Gallus gallus NDUFA13 (NADH dehydrogenase [ubiquinone] 1 alpha subcomplex subunit 13)

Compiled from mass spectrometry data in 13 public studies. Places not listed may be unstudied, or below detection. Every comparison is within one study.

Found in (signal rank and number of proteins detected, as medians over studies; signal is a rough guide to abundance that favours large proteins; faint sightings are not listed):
- chondrogenic micromass culture; no. 570 of 5900 (1 study)
- liver; no. 440 of 3300 (2 studies, 380 to 510)
- brain; no. 790 of 6300 (1 study)
- breast muscle; no. 510 of 840 (2 studies, 280 to 750)
- skeletal muscle; no. 720 of 1000 (1 study)
- midbrain; no. 1700 of 5800 (1 study)
- DT40 cells; no. 2000 of 5100 (2 studies, 1400 to 2700)
- embryonic fibroblasts; no. 1400 of 2300 (1 study)

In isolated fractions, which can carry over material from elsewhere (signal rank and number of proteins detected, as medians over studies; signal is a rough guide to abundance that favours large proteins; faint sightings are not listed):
- pectoralis major muscle, sarcoplasmic reticulum; no. 360 of 1700 (1 study)

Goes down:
- chondrogenic micromass cultures from chicken embryonic limb bud chondroprogenitor cells; day 15 vs day 1 of chondrogenic culture: 3.4× (n=3)
- chondrogenic micromass cultures from chicken embryonic limb bud chondroprogenitor cells; day 6 vs day 1 of chondrogenic culture: 2.8× (n=3)

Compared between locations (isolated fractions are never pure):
- Gallus gallus embryo cells; migrasomes (trypsin) vs cell body: 2× higher (n=2)

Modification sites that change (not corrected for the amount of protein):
- S109 phosphorylation (A0A1D5P179): chicken embryos (blastoderm); diapause (cold storage at 16 °C for about a week) vs fresh: 2.4× higher (n=3)
- S109 phosphorylation (A0A1D5P179): chicken embryos (blastoderm); 4 h incubation at 37.8 °C vs diapause: 1.8× lower (n=3)